## Phospholipase/carboxylesterase/thioesterase domain-containing protein (VIT_00s0515g00010) in Vitis vinifera [F6HRV9]

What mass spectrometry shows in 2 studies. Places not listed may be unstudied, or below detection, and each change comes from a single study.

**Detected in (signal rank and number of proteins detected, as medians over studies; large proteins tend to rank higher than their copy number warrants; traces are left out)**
- leaf | no. 1100 of 2900 (1 study)
- leaf (Vitis vinifera with Grapevine red blotch virus) | no. 1300 of 3000 (1 study)
- leaf petiole (Vitis vinifera with Grapevine red blotch virus) | no. 2000 of 4000 (1 study)
- leaf petiole | no. 2100 of 3900 (1 study)

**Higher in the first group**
- post-veraison vs veraison [berry mesocarp of Niagara Rosada grapevine]: 2.5× (n=3)